FTN_1693, ATP-binding cassette (ABC) superfamily protein in Francisella tularensis

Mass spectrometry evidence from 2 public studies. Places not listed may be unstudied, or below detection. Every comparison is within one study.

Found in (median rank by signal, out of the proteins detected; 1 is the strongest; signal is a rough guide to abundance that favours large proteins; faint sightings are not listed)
- cultured cells	rank 470 of 1300 (1 study)

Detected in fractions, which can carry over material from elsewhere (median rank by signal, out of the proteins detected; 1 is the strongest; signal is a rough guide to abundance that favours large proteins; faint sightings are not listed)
- cultured cells, membranes	rank 190 of 1100 (1 study)

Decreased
- lpxD1 null mutant vs wild type, both at 21 °C — membrane-enriched fraction of Francisella tularensis subsp. novicida U112 cultures — 2-fold (n=3)